## Homo sapiens C16orf91, Protein CCSMST1

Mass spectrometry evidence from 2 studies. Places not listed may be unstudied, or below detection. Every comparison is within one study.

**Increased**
  human HCT116 cells with auxin-inducible degron-tagged UPF1 | auxin-induced UPF1 depletion (24 h) vs DMSO | 1.5-fold (n=4)
  human Ff-I01 iPSCs differentiated into hepatocyte-like cells in 2D culture | day 17 of differentiation vs day 0 iPSCs | 2.6-fold (n=2)
  human Ff-I01 iPSCs differentiated into hepatocyte-like cells in 2D culture | day 21 of differentiation vs day 0 iPSCs | 2.1-fold (n=3)